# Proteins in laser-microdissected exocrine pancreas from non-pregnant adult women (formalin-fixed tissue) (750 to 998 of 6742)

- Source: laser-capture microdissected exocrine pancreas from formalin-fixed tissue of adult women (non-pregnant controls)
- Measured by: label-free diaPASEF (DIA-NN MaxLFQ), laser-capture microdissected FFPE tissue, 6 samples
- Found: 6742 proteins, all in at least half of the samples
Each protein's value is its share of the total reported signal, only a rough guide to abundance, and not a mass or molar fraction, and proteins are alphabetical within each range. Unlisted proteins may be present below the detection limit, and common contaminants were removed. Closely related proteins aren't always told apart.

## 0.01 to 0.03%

| Gene name | Description |
| --- | --- |
| ACP2 | Lysosomal acid phosphatase |
| ACSS1 | Acetyl-coenzyme A synthetase 2-like, mitochondrial |
| ADH5 | Alcohol dehydrogenase class-3 |
| AGRN | Agrin |
| AIFM1 | Apoptosis-inducing factor 1, mitochondrial |
| AIMP2 | Aminoacyl tRNA synthase complex-interacting multifunctional protein 2 |
| ALDH18A1 | Delta-1-pyrroline-5-carboxylate synthase |
| ALMS1 | Centrosome-associated protein ALMS1 |
| AMBP | Protein AMBP |
| ANP32B | Acidic leucine-rich nuclear phosphoprotein 32 family member B |
| ANXA1 | Annexin A1 |
| AP1B1 | AP-1 complex subunit beta-1 |
| AP1G1 | AP-1 complex subunit gamma-1 |
| AP1M2 | AP-1 complex subunit mu-2 |
| APEX1 | DNA repair nuclease/redox regulator APEX1 |
| API5 | Apoptosis inhibitor 5 |
| APMAP | Adipocyte plasma membrane-associated protein |
| ARFGAP3 | ADP-ribosylation factor GTPase-activating protein 3 |
| ARHGAP1 | Rho GTPase-activating protein 1 |
| ARL1 | ADP-ribosylation factor-like protein 1 |
| ARL6IP5 | PRA1 family protein 3 |
| ASS1 | Argininosuccinate synthase |
| ATP6V0D1 | V-type proton ATPase subunit d 1 |
| BANF1 | Barrier-to-autointegration factor |
| BCAT1 | Branched-chain-amino-acid aminotransferase, cytosolic |
| BHLHA15 | Class A basic helix-loop-helix protein 15 |
| BLMH | Bleomycin hydrolase |
| BTF3L4 | Transcription factor BTF3 homolog 4 |
| CAND1 | Cullin-associated NEDD8-dissociated protein 1 |
| CAPG | Macrophage-capping protein |
| CAPN2 | Calpain-2 catalytic subunit |
| CAPZA2 | F-actin-capping protein subunit alpha-2 |
| CARS1 | Cysteine--tRNA ligase, cytoplasmic |
| CAT | Catalase |
| CAVIN1 | Caveolae-associated protein 1 |
| CCDC47 | PAT complex subunit CCDC47 |
| CD63 | CD63 antigen |
| CDK5RAP3 | CDK5 regulatory subunit-associated protein 3 |
| CDK9 | Cyclin-dependent kinase 9 |
| CELA2B | Chymotrypsin-like elastase family member 2B |
| CEPT1 | Choline/ethanolaminephosphotransferase 1 |
| CIRBP | Cold-inducible RNA-binding protein |
| CLTA | Clathrin light chain A |
| CMBL | Carboxymethylenebutenolidase homolog |
| COASY | Bifunctional coenzyme A synthase |
| COPE | Coatomer subunit epsilon |
| CORO1B | Coronin-1B |
| CRAT | Carnitine O-acetyltransferase |
| CSE1L | Exportin-2 |
| CST3 | Cystatin-C |
| CTNNB1 | Catenin beta-1 |
| CTTN | Src substrate cortactin |
| CYC1 | Cytochrome c1, heme protein, mitochondrial |
| CYFIP1 | Cytoplasmic FMR1-interacting protein 1 |
| DDX3X | ATP-dependent RNA helicase DDX3X |
| DDX5 | Probable ATP-dependent RNA helicase DDX5 |
| DNAJB11 | DnaJ homolog subfamily B member 11 |
| DNM2 | Dynamin-2 |
| DNPEP | Aspartyl aminopeptidase |
| DNPH1 | 5-hydroxymethyl-dUMP N-hydrolase |
| DPYSL2 | Dihydropyrimidinase-related protein 2 |
| DYNLRB1 | Dynein light chain roadblock-type 1 |
| ECHS1 | Enoyl-CoA hydratase, mitochondrial |
| EIF1AY/EIF1AX | Eukaryotic translation initiation factor 1A, Y-chromosomal |
| EIF2B3 | Translation initiation factor eIF2B subunit gamma |
| EIF2S2 | Eukaryotic translation initiation factor 2 subunit 2 |
| EIF3H | Eukaryotic translation initiation factor 3 subunit H |
| EIF3I | Eukaryotic translation initiation factor 3 subunit I |
| EIF3K | Eukaryotic translation initiation factor 3 subunit K |
| EIF3L | Eukaryotic translation initiation factor 3 subunit L |
| EIF4A2 | Eukaryotic initiation factor 4A-II |
| EIF4A3 | Eukaryotic initiation factor 4A-III |
| EIF4E | Eukaryotic translation initiation factor 4E |
| EIF4G1 | Eukaryotic translation initiation factor 4 gamma 1 |
| EIF6 | Eukaryotic translation initiation factor 6 |
| ELANE | Neutrophil elastase |
| ELAPOR1 | Endosome/lysosome-associated apoptosis and autophagy regulator 1 |
| ELAVL1 | ELAV-like protein 1 |
| EML2 | Echinoderm microtubule-associated protein-like 2 |
| FAM162A | Protein FAM162A |
| FGA | Fibrinogen alpha chain |
| FKBP4 | Peptidyl-prolyl cis-trans isomerase FKBP4 |
| FTH1 | Ferritin heavy chain |
| GAA | Lysosomal alpha-glucosidase |
| GALK1 | Galactokinase |
| GALK2 | N-acetylgalactosamine kinase |
| GCDH | Glutaryl-CoA dehydrogenase, mitochondrial |
| GCN1 | Stalled ribosome sensor GCN1 |
| GLS | Glutaminase kidney isoform, mitochondrial |
| GMDS | GDP-mannose 4,6 dehydratase |
| GMPPA | Mannose-1-phosphate guanylyltransferase regulatory subunit alpha |
| GOLT1B | Vesicle transport protein GOT1B |
| GPD1L | Glycerol-3-phosphate dehydrogenase 1-like protein |
| GPX1 | Glutathione peroxidase 1 |
| GRHPR | Glyoxylate reductase/hydroxypyruvate reductase |
| GSTK1 | Glutathione S-transferase kappa 1 |
| GSTT1 | Glutathione S-transferase theta-1 |
| HDAC1 | Histone deacetylase 1 |
| HDHD3 | Haloacid dehalogenase-like hydrolase domain-containing protein 3 |
| HEBP1 | Heme-binding protein 1 |
| HNRNPAB | Heterogeneous nuclear ribonucleoprotein A/B |
| HNRNPF | Heterogeneous nuclear ribonucleoprotein F |
| HNRNPH2 | Heterogeneous nuclear ribonucleoprotein H2 |
| HNRNPH3 | Heterogeneous nuclear ribonucleoprotein H3 |
| HP | Haptoglobin |
| HPCAL1 | Hippocalcin-like protein 1 |
| HPRT1 | Hypoxanthine-guanine phosphoribosyltransferase |
| HSD17B12 | Very-long-chain 3-oxoacyl-CoA reductase |
| HSPA2 | Heat shock-related 70 kDa protein 2 |
| HSPA4 | Heat shock 70 kDa protein 4 |
| IDH3A | Isocitrate dehydrogenase [NAD] subunit alpha, mitochondrial |
| IGHA1 | Immunoglobulin heavy constant alpha 1 |
| IGKC | Immunoglobulin kappa constant |
| IGLC2/IGLC3 | Immunoglobulin lambda constant 2 |
| ILF2 | Interleukin enhancer-binding factor 2 |
| IMMT | MICOS complex subunit MIC60 |
| IPO5 | Importin-5 |
| ISYNA1 | Inositol-3-phosphate synthase 1 |
| KPNB1 | Importin subunit beta-1 |
| KRTCAP2 | Dolichyl-diphosphooligosaccharide--protein glycosyltransferase subunit KCP2 |
| LANCL1 | Glutathione S-transferase LANCL1 |
| LARP1 | La-related protein 1 |
| LGALS2 | Galectin-2 |
| LGALS4 | Galectin-4 |
| LRPPRC | Leucine-rich PPR motif-containing protein, mitochondrial |
| LSM6 | U6 snRNA-associated Sm-like protein LSm6 |
| LTA4H | Leukotriene A-4 hydrolase |
| LYPLA1 | Acyl-protein thioesterase 1 |
| MACROH2A2 | Core histone macro-H2A.2 |
| MAPK13 | Mitogen-activated protein kinase 13 |
| MAPRE1 | Microtubule-associated protein RP/EB family member 1 |
| MAT2A | S-adenosylmethionine synthase isoform type-2 |
| MAT2B | Methionine adenosyltransferase 2 subunit beta |
| MATR3 | Matrin-3 |
| MCCC1 | Methylcrotonoyl-CoA carboxylase subunit alpha, mitochondrial |
| MRE11 | Double-strand break repair protein MRE11 |
| MTDH | Protein LYRIC |
| MYADM | Myeloid-associated differentiation marker |
| NACA | Nascent polypeptide-associated complex subunit alpha, muscle-specific form |
| NDUFA10 | NADH dehydrogenase [ubiquinone] 1 alpha subcomplex subunit 10, mitochondrial |
| NDUFA9 | NADH dehydrogenase [ubiquinone] 1 alpha subcomplex subunit 9, mitochondrial |
| NDUFB4 | NADH dehydrogenase [ubiquinone] 1 beta subcomplex subunit 4 |
| NDUFS3 | NADH dehydrogenase [ubiquinone] iron-sulfur protein 3, mitochondrial |
| NDUFS5 | NADH dehydrogenase [ubiquinone] iron-sulfur protein 5 |
| NDUFS7 | NADH dehydrogenase [ubiquinone] iron-sulfur protein 7, mitochondrial |
| NEDD8 | Ubiquitin-like protein NEDD8 |
| NHERF1 | Na(+)/H(+) exchange regulatory cofactor NHE-RF1 |
| NID2 | Nidogen-2 |
| NME2 | Nucleoside diphosphate kinase B |
| NPEPPS | Puromycin-sensitive aminopeptidase |
| NUDT21 | Cleavage and polyadenylation specificity factor subunit 5 |
| NUMA1 | Nuclear mitotic apparatus protein 1 |
| OSBP | Oxysterol-binding protein 1 |
| PAFAH1B2 | Platelet-activating factor acetylhydrolase IB subunit alpha2 |
| PCCA | Propionyl-CoA carboxylase alpha chain, mitochondrial |
| PCCB | Propionyl-CoA carboxylase beta chain, mitochondrial |
| PDHB | Pyruvate dehydrogenase E1 component subunit beta, mitochondrial |
| PDLIM5 | PDZ and LIM domain protein 5 |
| PDXDC1 | Pyridoxal-dependent decarboxylase domain-containing protein 1 |
| PFKL | ATP-dependent 6-phosphofructokinase, liver type |
| PHYKPL | 5-phosphohydroxy-L-lysine phospho-lyase |
| PNPO | Pyridoxine-5'-phosphate oxidase |
| PPA2 | Inorganic pyrophosphatase 2, mitochondrial |
| PPP1CA | Serine/threonine-protein phosphatase PP1-alpha catalytic subunit |
| PPP1R1B | Protein phosphatase 1 regulatory subunit 1B |
| PPP1R7 | Protein phosphatase 1 regulatory subunit 7 |
| PPP2R1A | Serine/threonine-protein phosphatase 2A 65 kDa regulatory subunit A alpha isoform |
| PRKACB | cAMP-dependent protein kinase catalytic subunit beta |
| PRMT1 | Protein arginine N-methyltransferase 1 |
| PSMA2 | Proteasome subunit alpha type-2 |
| PSMA3 | Proteasome subunit alpha type-3 |
| PSMA7 | Proteasome subunit alpha type-7 |
| PSMB3 | Proteasome subunit beta type-3 |
| PSMB4 | Proteasome subunit beta type-4 |
| PSMB7 | Proteasome subunit beta type-7 |
| PSMC2 | 26S proteasome regulatory subunit 7 |
| PSMC3 | 26S proteasome regulatory subunit 6A |
| PSMC5 | 26S proteasome regulatory subunit 8 |
| PSMD12 | 26S proteasome non-ATPase regulatory subunit 12 |
| PSMD14 | 26S proteasome non-ATPase regulatory subunit 14 |
| PSMD5 | 26S proteasome non-ATPase regulatory subunit 5 |
| PSME2 | Proteasome activator complex subunit 2 |
| PTGFRN | Prostaglandin F2 receptor negative regulator |
| PYGB | Glycogen phosphorylase, brain form |
| RAB27A | Ras-related protein Rab-27A |
| RAB2A | Ras-related protein Rab-2A |
| RALA | Ras-related protein Ral-A |
| REG3G | Regenerating islet-derived protein 3-gamma |
| RPS27 | Small ribosomal subunit protein eS27 |
| RSL1D1 | Ribosomal L1 domain-containing protein 1 |
| SACM1L | Phosphatidylinositol-3-phosphatase SAC1 |
| SARNP | SAP domain-containing ribonucleoprotein |
| SEC24D | Protein transport protein Sec24D |
| SELENOF | Selenoprotein F |
| SEPTIN2 | Septin-2 |
| SERPINH1 | Serpin H1 |
| SF3B2 | Splicing factor 3B subunit 2 |
| SF3B3 | Splicing factor 3B subunit 3 |
| SH3BGRL | Adapter SH3BGRL |
| SKP1 | S-phase kinase-associated protein 1 |
| SLC25A1 | Tricarboxylate transport protein, mitochondrial |
| SLC25A20 | Mitochondrial carnitine/acylcarnitine carrier protein |
| SLC25A22 | Mitochondrial glutamate carrier 1 |
| SLC25A24 | Mitochondrial adenyl nucleotide antiporter SLC25A24 |
| SLC25A4 | ADP/ATP translocase 1 |
| SMC3 | Structural maintenance of chromosomes protein 3 |
| SNTB1 | Beta-1-syntrophin |
| SNU13 | NHP2-like protein 1 |
| SOD1 | Superoxide dismutase [Cu-Zn] |
| SPTBN2 | Spectrin beta chain, non-erythrocytic 2 |
| SRP54 | Signal recognition particle subunit SRP54 |
| SRP72 | Signal recognition particle subunit SRP72 |
| SRSF9 | Serine/arginine-rich splicing factor 9 |
| STOML2 | Stomatin-like protein 2, mitochondrial |
| SUB1 | Activated RNA polymerase II transcriptional coactivator p15 |
| SUCLG1 | Succinate--CoA ligase [ADP/GDP-forming] subunit alpha, mitochondrial |
| SUMO2 | Small ubiquitin-related modifier 2 |
| SUPT6H | Transcription elongation factor SPT6 |
| SYNGR2 | Synaptogyrin-2 |
| TBL2 | Transducin beta-like protein 2 |
| TECR | Very-long-chain enoyl-CoA reductase |
| TFAM | Transcription factor A, mitochondrial |
| TIAL1 | Nucleolysin TIAR |
| TINAGL1 | Tubulointerstitial nephritis antigen-like |
| TMCO1 | Calcium load-activated calcium channel |
| TMED7 | Transmembrane emp24 domain-containing protein 7 |
| TOLLIP | Toll-interacting protein |
| TPD52 | Tumor protein D52 |
| TPD52L2 | Tumor protein D54 |
| TPP1 | Tripeptidyl-peptidase 1 |
| TPT1 | Translationally-controlled tumor protein |
| TST | Thiosulfate sulfurtransferase |
| TSTD1 | Thiosulfate:glutathione sulfurtransferase |
| UBA5 | Ubiquitin-like modifier-activating enzyme 5 |
| UBE2D3 | Ubiquitin-conjugating enzyme E2 D3 |
| UBE2I | SUMO-conjugating enzyme UBC9 |
| UCHL3 | Ubiquitin carboxyl-terminal hydrolase isozyme L3 |
| UQCRB | Cytochrome b-c1 complex subunit 7 |
| UQCRC2 | Cytochrome b-c1 complex subunit 2, mitochondrial |
| VAPA | Vesicle-associated membrane protein-associated protein A |
| VDAC1 | Non-selective voltage-gated ion channel VDAC1 |
| VPS26A | Vacuolar protein sorting-associated protein 26A |
| VPS4B | Vacuolar protein sorting-associated protein 4B |
| WARS1 | Tryptophan--tRNA ligase, cytoplasmic |
| WASF2 | Actin-binding protein WASF2 |
| XPO1 | Exportin-1 |
| YBX1 | Y-box-binding protein 1 |
| YWHAH | 14-3-3 protein eta |
| YWHAQ | 14-3-3 protein theta |